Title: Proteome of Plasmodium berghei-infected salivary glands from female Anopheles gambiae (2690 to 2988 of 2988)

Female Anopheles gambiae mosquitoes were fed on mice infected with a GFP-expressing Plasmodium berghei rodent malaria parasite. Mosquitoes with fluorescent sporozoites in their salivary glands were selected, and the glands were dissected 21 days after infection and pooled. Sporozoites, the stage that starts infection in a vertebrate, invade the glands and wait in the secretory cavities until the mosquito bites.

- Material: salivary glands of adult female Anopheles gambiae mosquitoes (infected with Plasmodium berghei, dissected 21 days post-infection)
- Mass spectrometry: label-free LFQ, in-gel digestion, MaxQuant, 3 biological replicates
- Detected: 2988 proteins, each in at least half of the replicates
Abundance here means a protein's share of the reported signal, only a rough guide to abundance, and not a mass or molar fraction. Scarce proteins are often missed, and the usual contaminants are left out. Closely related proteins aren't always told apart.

PBANKA_0615700 (dynein heavy chain, putative) from Plasmodium berghei: 5.7 ppm; AGAP001090 (Breast carcinoma amplified sequence 3): 5.7 ppm; AGAP000887 (Xaa-Pro aminopeptidase): 5.7 ppm, found in 2 of 3; AGAP003571 (threonine dehydratase): 5.7 ppm; AGAP000631 (integrator complex subunit 6): 5.6 ppm; AGAP002300 (exosome complex exonuclease): 5.6 ppm, found in 2 of 3; AGAP005119 (RNA polymerase II subunit A C-terminal domain phosphatase): 5.6 ppm, found in 2 of 3; AGAP001290 (Replication factor C subunit 1): 5.6 ppm, found in 2 of 3; AGAP002474 (cleavage and polyadenylation specificity factor subunit 2): 5.6 ppm, found in 2 of 3; AGAP003202 (thousand and one amino acid protein kinase): 5.6 ppm; AGAP000660 (unspecified product): 5.6 ppm; AGAP006546 (unspecified product): 5.6 ppm, found in 2 of 3; AGAP011316 (sentrin-specific protease 8): 5.6 ppm, found in 2 of 3; AGAP010152 (gem associated protein 5): 5.6 ppm; AGAP001110 (Sorting nexin family member 27 isoform 1): 5.6 ppm; PBANKA_1434700 (clathrin heavy chain, putative) from Plasmodium berghei: 5.6 ppm; AGAP001099 (Polybromo-1): 5.6 ppm; AGAP008670 (unspecified product): 5.5 ppm; AGAP009523 (Major facilitator superfamily domain-containing protein 1): 5.5 ppm, found in 2 of 3; AGAP003453 (unspecified product): 5.5 ppm; PBANKA_0912300 (tudor staphylococcal nuclease, putative) from Plasmodium berghei: 5.5 ppm; AGAP011814 (guanine nucleotide binding protein (G protein), beta polypeptide 1-like): 5.5 ppm, found in 2 of 3; AGAP001563 (glycerol kinase): 5.5 ppm; AGAP003650 (translation initiation factor eIF-2B subunit alpha): 5.5 ppm, found in 2 of 3; AGAP001036 (G protein beta subunit-like): 5.5 ppm, found in 2 of 3; AGAP009926 (nucleoside diphosphate-linked moiety X motif 19, mitochondrial): 5.5 ppm; AGAP002354 (EVI5-like protein): 5.5 ppm; PBANKA_1017500 (lipase, putative) from Plasmodium berghei: 5.4 ppm; AGAP000924 (unspecified product): 5.4 ppm, found in 2 of 3.
AGAP008488 (unspecified product): 5.4 ppm; AGAP002687 (ATP-dependent RNA helicase DHX37/DHR1): 5.4 ppm; AGAP011145 (ATP-dependent RNA helicase DDX56/DBP9): 5.4 ppm; AGAP000343 (vacuolar protein sorting 50): 5.4 ppm; AGAP001856 (period circadian protein): 5.3 ppm, found in 2 of 3; PBANKA_0922300 (threonine--tRNA ligase, putative) from Plasmodium berghei: 5.3 ppm; AGAP012363 (unspecified product): 5.3 ppm; AGAP007256 (Multiple epidermal growth factor-like domains 10): 5.3 ppm; AGAP008350 (Double Oxidase: Two Peroxidase domains.): 5.3 ppm; PBANKA_0816400 (ATP-dependent 6-phosphofructokinase, putative) from Plasmodium berghei: 5.3 ppm; AGAP005366 (serine/arginine repetitive matrix protein 1): 5.3 ppm; AGAP010370 (solute carrier family 17 (anion/sugar transporter), member 5): 5.3 ppm; AGAP001518 (unspecified product): 5.3 ppm, found in 2 of 3; AGAP007145 (unspecified product): 5.3 ppm; AGAP028651 (unspecified product): 5.2 ppm; AGAP003041 (unspecified product): 5.2 ppm, found in 2 of 3; AGAP002142 (unspecified product): 5.2 ppm, found in 2 of 3; AGAP001733 (exocyst complex component 2): 5.2 ppm; AGAP001073 (unspecified product): 5.2 ppm, found in 2 of 3; AGAP003121 (phosphatidylinositol 4-kinase type 2): 5.2 ppm; AGAP008156 (COP9 signalosome complex subunit 6): 5.2 ppm, found in 2 of 3; AGAP002952 (peptidyl-prolyl isomerase G (cyclophilin G)): 5.2 ppm, found in 2 of 3; AGAP003519 (ankyrin repeat domain-containing protein 17): 5.2 ppm; AGAP008990 (lysophospholipase III): 5.2 ppm, found in 2 of 3; psidin (Phagocyte signaling-impaired protein): 5.2 ppm; AGAP009290 (cohesin loading factor subunit SCC2): 5.2 ppm; AGAP008085 (cation-transporting ATPase 13A1): 5.2 ppm; AGAP008639 (unspecified product): 5.1 ppm; PBANKA_0207000 (calcium-transporting ATPase, putative) from Plasmodium berghei: 5.1 ppm.
AGAP007726 (ArfGAP with SH3 domain, ankyrin repeat and PH domain 2): 5.1 ppm, found in 2 of 3; AGAP000289 (prostaglandin reductase 1, gene 2): 5.1 ppm, found in 2 of 3; PBANKA_0620800 (conserved protein, unknown function) from Plasmodium berghei: 5.1 ppm, found in 2 of 3; AGAP004626 (unspecified product): 5.1 ppm, found in 2 of 3; AGAP008965 (maltase): 5.1 ppm; AGAP029511 (Mitogen-activated protein kinase): 5 ppm, found in 2 of 3; AGAP013266 (eukaryotic translation initiation factor 2-alpha kinase 3): 5 ppm; AGAP010217 (Protein disulfide-isomerase): 5 ppm, found in 2 of 3; AGAP002692 (unspecified product): 5 ppm; PBANKA_1239900 (acyl-CoA synthetase, putative) from Plasmodium berghei: 5 ppm, found in 2 of 3; AGAP013341 (unspecified product): 5 ppm; PBANKA_0401500 (exportin-1, putative) from Plasmodium berghei: 5 ppm; AGAP006469 (cell growth-regulating nucleolar protein): 5 ppm; AGAP008337 (Spo0B-associated GTP-binding protein): 5 ppm; AGAP029453 (unspecified product): 5 ppm; AGAP029767 (unspecified product): 5 ppm; AGAP011830 (myo-inositol-1-phosphate synthase): 5 ppm, found in 2 of 3; AGAP009587 (unspecified product): 4.9 ppm, found in 2 of 3; AGAP010261 (unspecified product): 4.9 ppm, found in 2 of 3; AGAP008646 (cGMP-specific 3,5-cyclic phosphodiesterase): 4.9 ppm; AGAP012400 (alpha-glucosidase): 4.9 ppm, found in 2 of 3; AGAP002670 (unspecified product): 4.9 ppm, found in 2 of 3; AGAP007033 (Anopheles Plasmodium-responsive Leucine-Rich Repeat 1C): 4.9 ppm, found in 2 of 3; AGAP007802 (unspecified product): 4.9 ppm; AGAP009975 (protein-tyrosine phosphatase): 4.9 ppm; AGAP009827 (CCR4-NOT transcription complex subunit 4): 4.8 ppm, found in 2 of 3; AGAP002404 (cullin 5): 4.8 ppm, found in 2 of 3; PBANKA_0833600 (importin alpha re-exporter, putative) from Plasmodium berghei: 4.8 ppm; AGAP005216 (1-phosphatidylinositol-3-phosphate 5-kinase): 4.8 ppm.
AGAP008810 (unspecified product): 4.8 ppm, found in 2 of 3; PBANKA_0809100 (proteasome activator 28, putative) from Plasmodium berghei: 4.8 ppm; AGAP006768 (diacylglycerol kinase (ATP dependent)): 4.7 ppm, found in 2 of 3; AGAP010556 (phosphatidylinositol-bisphosphatase): 4.7 ppm, found in 2 of 3; AGAP012044 (tetratricopeptide repeat protein 4): 4.7 ppm, found in 2 of 3; AGAP004176 (serine/threonine-protein kinase/endoribonuclease IRE1): 4.7 ppm; PBANKA_1321000 (MA3 domain-containing protein, putative) from Plasmodium berghei: 4.7 ppm, found in 2 of 3; PBANKA_1014900 (coatomer subunit beta, putative) from Plasmodium berghei: 4.7 ppm; AGAP008072 (unspecified product): 4.7 ppm; AGAP001507 (procollagen-lysine, 2-oxoglutarate 5-dioxygenase): 4.6 ppm, found in 2 of 3; PBANKA_1121700 (leucine--tRNA ligase, putative) from Plasmodium berghei: 4.6 ppm; PBANKA_1010500 (Hsp70/Hsp90 organizing protein, putative) from Plasmodium berghei: 4.6 ppm; PBANKA_1344400 (AMP deaminase) from Plasmodium berghei: 4.6 ppm; AGAP001786 (unspecified product): 4.6 ppm, found in 2 of 3; AGAP003863 (unspecified product): 4.6 ppm, found in 2 of 3; AGAP029670 (unspecified product): 4.6 ppm; AGAP004016 (unspecified product): 4.6 ppm, found in 2 of 3; AGAP006018 (unspecified product): 4.6 ppm; AGAP008882 (U3 small nucleolar RNA-associated protein MPP10): 4.6 ppm, found in 2 of 3; AGAP008392 (hsp70-interacting protein): 4.6 ppm, found in 2 of 3; PBANKA_0404600 (activator of Hsp90 ATPase, putative) from Plasmodium berghei: 4.6 ppm, found in 2 of 3; AGAP008719 (S-phase kinase-associated protein 1): 4.6 ppm, found in 2 of 3; AGAP029655 (unspecified product): 4.6 ppm; AGAP005893 (unconventional SNARE in the endoplasmic reticulum protein 1): 4.6 ppm, found in 2 of 3; AGAP006807 (cysteamine dioxygenase): 4.5 ppm, found in 2 of 3; AGAP009467 (ATP-binding cassette transporter (ABC transporter) family G member 16): 4.5 ppm; AGAP004261 (cryptochrome 2): 4.5 ppm; PBANKA_1362000 (glutamate--tRNA ligase, putative) from Plasmodium berghei: 4.5 ppm, found in 2 of 3; AGAP007763 (unspecified product): 4.5 ppm.
AGAP010670 (unspecified product): 4.5 ppm; AGAP029687 (unspecified product): 4.5 ppm, found in 2 of 3; PBANKA_0211500 (proteasome subunit alpha type-5, putative) from Plasmodium berghei: 4.5 ppm, found in 2 of 3; AGAP011364 (unspecified product): 4.5 ppm, found in 2 of 3; AGAP005249 (multiple RNA-binding domain-containing protein 1): 4.5 ppm, found in 2 of 3; AGAP007578 (vacuolar protein sorting 8): 4.5 ppm; AGAP007212 (ATP-dependent RNA helicase DHX8/PRP22): 4.4 ppm; AGAP029766 (Polypeptide N-acetylgalactosaminyltransferase): 4.4 ppm, found in 2 of 3; AGAP006428 (unspecified product): 4.4 ppm, found in 2 of 3; PBANKA_1220300 (prodrug activation and resistance esterase, putative) from Plasmodium berghei: 4.4 ppm, found in 2 of 3; AGAP028138 (unspecified product): 4.4 ppm, found in 2 of 3; AGAP007894 (translation elongation factor G): 4.4 ppm; AGAP008263 (pre-mRNA-processing factor 40): 4.4 ppm, found in 2 of 3; AGAP007833 (unspecified product): 4.4 ppm; AGAP000011 (Branched-chain-amino-acid aminotransferase): 4.3 ppm, found in 2 of 3; AGAP005364 (protein BAT5): 4.3 ppm, found in 2 of 3; AGAP013226 (unspecified product): 4.3 ppm; AGAP007948 (NET1-associated nuclear protein 1 (U3 small nucleolar RNA-associated protein 1): 4.3 ppm; AGAP002902 (mothers against decapentaplegic homolog 4): 4.3 ppm, found in 2 of 3; AGAP008857 (COP9 signalosome complex subunit 8): 4.3 ppm, found in 2 of 3; AGAP011888 (exportin-5): 4.3 ppm, found in 2 of 3; AGAP005716 (Class B Scavenger Receptor (CD36 domain)): 4.3 ppm, found in 2 of 3; AGAP007576 (unspecified product): 4.3 ppm, found in 2 of 3; AGAP002287 (protein O-GlcNAcase / histone acetyltransferase): 4.2 ppm; AGAP007806 (myosin light chain, invertebrate): 4.2 ppm; PBANKA_1130500 (proteasome subunit alpha type-7, putative) from Plasmodium berghei: 4.2 ppm, found in 2 of 3; AGAP009615 (unspecified product): 4.2 ppm, found in 2 of 3; AGAP005102 (autophagy related gene): 4.2 ppm; AGAP000894 (unspecified product): 4.2 ppm.
AGAP001271 (unspecified product): 4.2 ppm; AGAP004768 (periodic tryptophan protein 1): 4.2 ppm, found in 2 of 3; AGAP004586 (ADP-ribosylation factor related protein 1): 4.1 ppm; AGAP008376 (39S ribosomal protein L28, mitochondrial): 4.1 ppm, found in 2 of 3; AGAP000514 (Protein MAK16 homolog): 4.1 ppm, found in 2 of 3; AGAP002618 (symplekin): 4.1 ppm, found in 2 of 3; AGAP003906 (unspecified product): 4 ppm, found in 2 of 3; AGAP010073 (type II pantothenate kinase): 4 ppm, found in 2 of 3; AGAP003389 (unspecified product): 4 ppm, found in 2 of 3; AGAP009079 (2,5-phosphodiesterase 12): 4 ppm; AGAP009524 (SFT2 domain-containing protein 3): 4 ppm, found in 2 of 3; AGAP007710 (mucolipin): 4 ppm, found in 2 of 3; AGAP005351 (DEAD box polypeptide 5): 3.9 ppm, found in 2 of 3; AGAP006789 (MIT domain-containing protein 1): 3.9 ppm, found in 2 of 3; AGAP007542 (vacuolar protein sorting-associated protein VTA1): 3.9 ppm, found in 2 of 3; PBANKA_1354600 (inner membrane complex suture component, putative) from Plasmodium berghei: 3.9 ppm, found in 2 of 3; eIF2alpha (Eukaryotic translation initiation factor 2 subunit 1) from Plasmodium berghei: 3.9 ppm, found in 2 of 3; AGAP006046 (mediator of RNA polymerase II transcription subunit 23): 3.8 ppm; AGAP008405 (39S ribosomal protein L24, mitochondrial): 3.8 ppm, found in 2 of 3; AGAP002758 (E3 ubiquitin-protein ligase RNF115/126): 3.8 ppm; AGAP005322 (Protein kinase domain-containing protein): 3.8 ppm, found in 2 of 3; AGAP002055 (Beta-galactosidase): 3.7 ppm, found in 2 of 3; AGAP009171 (tRNA-dihydrouridine synthase 3): 3.7 ppm, found in 2 of 3; AGAP007636 (phosphatidate phosphatase LPIN): 3.7 ppm; AGAP001816 (homeobox prox 1): 3.7 ppm, found in 2 of 3; AGAP005173 (Px serine/threonine kinase): 3.7 ppm, found in 2 of 3; AGAP006814 (unspecified product): 3.7 ppm, found in 2 of 3; AGAP005343 (unspecified product): 3.7 ppm, found in 2 of 3; AGAP009511 (E3 ubiquitin-protein ligase HECTD1): 3.7 ppm, found in 2 of 3.
AGAP004558 (nucleoporin NDC1): 3.6 ppm; AGAP003489 (vacuolar protein sorting 13B): 3.6 ppm, found in 2 of 3; AGAP011933 (phosphorylated CTD-interacting factor): 3.6 ppm, found in 2 of 3; PBANKA_1224200 (DnaJ protein, putative) from Plasmodium berghei: 3.6 ppm, found in 2 of 3; PBANKA_0210200 (aspartate--tRNA ligase, putative) from Plasmodium berghei: 3.6 ppm, found in 2 of 3; AGAP001481 (biotin--protein ligase): 3.6 ppm; PBANKA_0811300 (exportin-7, putative) from Plasmodium berghei: 3.6 ppm; AGAP001209 (ubiquitin carboxyl-terminal hydrolase 6/32): 3.6 ppm; AGAP029605 (unspecified product): 3.6 ppm, found in 2 of 3; AGAP005120 (unspecified product): 3.6 ppm, found in 2 of 3; AGAP007019 (strumpellin): 3.6 ppm; AGAP004820 (RNA 3-terminal phosphate cyclase): 3.6 ppm, found in 2 of 3; AGAP007010 (unspecified product): 3.5 ppm; AGAP009387 (unspecified product): 3.5 ppm, found in 2 of 3; AGAP003205 (unspecified product): 3.5 ppm, found in 2 of 3; AGAP029467: 3.5 ppm, found in 2 of 3; AGAP011340 (Cleavage and polyadenylation specificity factor subunit 1): 3.5 ppm; AGAP003064 (cysteine and histidine-rich domain-containing protein): 3.5 ppm, found in 2 of 3; AGAP028123 (unspecified product): 3.5 ppm, found in 2 of 3; AGAP007586 (conserved oligomeric Golgi complex subunit 6): 3.5 ppm, found in 2 of 3; PBANKA_1111400 (inositol-3-phosphate synthase, putative) from Plasmodium berghei: 3.4 ppm, found in 2 of 3; AGAP009034 (Doublecortin and CaM kinase-like 1): 3.4 ppm, found in 2 of 3; AGAP005871 (ribosome biogenesis protein BMS1): 3.4 ppm, found in 2 of 3; AGAP002651 (inhibitor of apoptosis 6): 3.4 ppm, found in 2 of 3; AGAP009044 (fidipidine): 3.4 ppm, found in 2 of 3; AGAP003914 (unspecified product): 3.4 ppm, found in 2 of 3; AGAP003423 (endoplasmic reticulum metallopeptidase 1): 3.4 ppm; AGAP001475 (unspecified product): 3.4 ppm, found in 2 of 3; AGAP004020 (alpha-mannosidase II): 3.3 ppm, found in 2 of 3.
AGAP009780 (unspecified product): 3.3 ppm, found in 2 of 3; PBANKA_1116000 (TRAP-like protein) from Plasmodium berghei: 3.3 ppm, found in 2 of 3; AGAP003125 (unspecified product): 3.3 ppm, found in 2 of 3; PBANKA_1120100 (conserved Plasmodium protein, unknown function) from Plasmodium berghei: 3.2 ppm, found in 2 of 3; PBANKA_0924800 (golgi protein 2) from Plasmodium berghei: 3.2 ppm; AGAP008106 (Trafficking protein particle complex subunit 4): 3.2 ppm, found in 2 of 3; AGAP013386 (DNA polymerase zeta): 3.2 ppm; AGAP003821 (ubiquitin carboxyl-terminal hydrolase 20/33): 3.2 ppm, found in 2 of 3; AGAP001480 (unspecified product): 3.2 ppm, found in 2 of 3; AGAP010693 (periodic tryptophan protein 2): 3.2 ppm; AGAP001943 (unspecified product): 3.1 ppm, found in 2 of 3; PBANKA_0819300 (eukaryotic translation initiation factor 3 subunit F, putative) from Plasmodium berghei: 3.1 ppm, found in 2 of 3; AGAP009993 (RIO kinase 3): 3.1 ppm, found in 2 of 3; PBANKA_1205400 (rho GTPase-activating protein, putative) from Plasmodium berghei: 3.1 ppm, found in 2 of 3; AGAP001715 (enoyl-CoA hydratase echA5): 3.1 ppm, found in 2 of 3; AGAP029102 (unspecified product): 3.1 ppm; AGAP008064 (Uroporphyrinogen-III synthase): 3.1 ppm, found in 2 of 3; AGAP029048 (Electroneutral potassium-chloride cotransporter 1): 3 ppm, found in 2 of 3; AGAP007106 (ubiquitin carboxyl-terminal hydrolase 47): 3 ppm, found in 2 of 3; AGAP001109 (protein-tyrosine phosphatase): 3 ppm, found in 2 of 3; AGAP004254 (transcription initiation factor TFIID subunit 6): 3 ppm, found in 2 of 3; AGAP011080 (hydroxymethylbilane synthase): 3 ppm; AGAP008130 (Menin): 3 ppm, found in 2 of 3; AGAP003587 (sodium-independent sulfate anion transporter): 3 ppm, found in 2 of 3; AGAP004935 (unspecified product): 2.9 ppm; AGAP002717 (ATP-binding cassette transporter (ABC transporter) family B member 5): 2.9 ppm, found in 2 of 3; AGAP029654 (unspecified product): 2.9 ppm, found in 2 of 3; AGAP011030 (microtubule-associated serine/threonine kinase): 2.9 ppm; AGAP005789 (unspecified product): 2.9 ppm, found in 2 of 3.
AGAP000428 (unspecified product): 2.9 ppm, found in 2 of 3; AGAP008752 (unspecified product): 2.9 ppm, found in 2 of 3; AGAP007395 (DIS3-like exonuclease 2): 2.9 ppm, found in 2 of 3; AGAP010389 (Prestin): 2.9 ppm, found in 2 of 3; PBANKA_1020100 (serine/threonine protein phosphatase 7) from Plasmodium berghei: 2.9 ppm, found in 2 of 3; AGAP006888 (G protein-coupled receptor kinase interactor 2): 2.9 ppm, found in 2 of 3; AGAP005940 (unspecified product): 2.8 ppm, found in 2 of 3; AGAP029577 (unspecified product): 2.8 ppm, found in 2 of 3; AGAP002456 (unspecified product): 2.8 ppm, found in 2 of 3; PBANKA_1346600 (glutamine--tRNA ligase, putative) from Plasmodium berghei: 2.8 ppm, found in 2 of 3; AGAP004309 (solute carrier family 22): 2.8 ppm, found in 2 of 3; AGAP000332 (protein virilizer): 2.8 ppm; AGAP012096 (phenylalanyl-tRNA synthetase alpha chain): 2.8 ppm, found in 2 of 3; AGAP002715 (unspecified product): 2.8 ppm; PBANKA_1326000 (GTP-binding protein, putative) from Plasmodium berghei: 2.8 ppm, found in 2 of 3; AGAP010453 (ribosome biogenesis protein NSA1): 2.8 ppm, found in 2 of 3; AGAP002895 (mRNA (2-O-methyladenosine-N6-)-methyltransferase): 2.7 ppm, found in 2 of 3; PBANKA_1446800 (60 kDa chaperonin, putative) from Plasmodium berghei: 2.7 ppm, found in 2 of 3; AGAP006682 (exocyst complex component 7): 2.7 ppm, found in 2 of 3; AGAP007399 (polyA-specific ribonuclease): 2.7 ppm, found in 2 of 3; AGAP005551 (unspecified product): 2.6 ppm; AGAP003681 (huntingtin): 2.6 ppm; PBANKA_0941100 (conserved Apicomplexan protein, unknown function) from Plasmodium berghei: 2.6 ppm, found in 2 of 3; AGAP029513 (unspecified product): 2.6 ppm, found in 2 of 3; AGAP000124 (inositol polyphosphate-4-phosphatase): 2.6 ppm, found in 2 of 3; AGAP008756 (syntaxin 5): 2.6 ppm, found in 2 of 3; AGAP011801 (coiled-coil domain-containing protein 22 homolog): 2.5 ppm, found in 2 of 3; AGAP001297 (solute carrier family 25): 2.5 ppm; AGAP006687 (vacuolar fusion protein CCZ1 homolog): 2.5 ppm, found in 2 of 3.
AGAP000676 (unspecified product): 2.5 ppm, found in 2 of 3; AGAP002291 (ebony): 2.4 ppm, found in 2 of 3; AGAP003666 (E3 ubiquitin-protein ligase RNF139): 2.4 ppm; PBANKA_1325600 (valine--tRNA ligase, putative) from Plasmodium berghei: 2.4 ppm, found in 2 of 3; AGAP001886 (unspecified product): 2.3 ppm, found in 2 of 3; AGAP005619 (unspecified product): 2.3 ppm, found in 2 of 3; PBANKA_1318100 (aminopeptidase P, putative) from Plasmodium berghei: 2.3 ppm, found in 2 of 3; AGAP012958 (unspecified product): 2.3 ppm, found in 2 of 3; AGAP003033 (integrator complex subunit 2): 2.3 ppm, found in 2 of 3; AGAP001944 (F-box and WD-40 domain protein 1/11): 2.3 ppm, found in 2 of 3; AGAP001643 (unspecified product): 2.3 ppm, found in 2 of 3; AGAP002268 (unspecified product): 2.3 ppm, found in 2 of 3; AGAP005033 (U3 small nucleolar RNA-associated protein 20): 2.2 ppm; AGAP008711 (solute carrier organic anion transporter family, member 3A): 2.1 ppm, found in 2 of 3; AGAP000387 (UDP-N-acetylglucosamine transporter): 2.1 ppm, found in 2 of 3; AGAP009468 (ATP-binding cassette transporter (ABC transporter) family G member 17): 2 ppm, found in 2 of 3; AGAP012163 (guanylate cyclase): 2 ppm, found in 2 of 3; AGAP011138 (myosin XVIII): 1.9 ppm; AGAP001111 (unspecified product): 1.9 ppm, found in 2 of 3; AGAP004841 (unspecified product): 1.9 ppm, found in 2 of 3; AGAP029905 (Trafficking kinesin-binding protein 1): 1.9 ppm, found in 2 of 3; PBANKA_1347700 (isoleucine--tRNA ligase, putative) from Plasmodium berghei: 1.9 ppm, found in 2 of 3; AGAP006131 (unspecified product): 1.8 ppm, found in 2 of 3; PBANKA_1411300 (eukaryotic translation initation factor 4 gamma, putative) from Plasmodium berghei: 1.8 ppm, found in 2 of 3; AGAP010626 (PAB-dependent poly(A)-specific ribonuclease subunit 2): 1.8 ppm; PBANKA_1131900 (serine/threonine protein phosphatase 5) from Plasmodium berghei: 1.8 ppm, found in 2 of 3; AGAP001729 (protein farnesyltransferase subunit beta): 1.7 ppm, found in 2 of 3; AGAP000189 (transcription initiation factor TFIID subunit 3): 1.6 ppm, found in 2 of 3; AGAP006271 (unspecified product): 1.6 ppm, found in 2 of 3.
AGAP000602 (vacuolar protein sorting 15): 1.6 ppm, found in 2 of 3; AGAP008528 (pre-mRNA-splicing factor ATP-dependent RNA helicase PRP16): 1.5 ppm, found in 2 of 3; AGAP007540 (unspecified product): 1.5 ppm, found in 2 of 3; PBANKA_0105400 (coatomer alpha subunit, putative) from Plasmodium berghei: 1.4 ppm, found in 2 of 3; AGAP005472 (unspecified product): 0.98 ppm, found in 2 of 3; AGAP007874 (CWC22 spliceosome-associated protein homolog): 0.92 ppm, found in 2 of 3; AGAP009167 (unspecified product): 0.78 ppm, found in 2 of 3; AGAP003967 (DNA-dependent protein kinase catalytic subunit): 0.76 ppm, found in 2 of 3; AGAP000659 (unspecified product): 0.65 ppm, found in 2 of 3.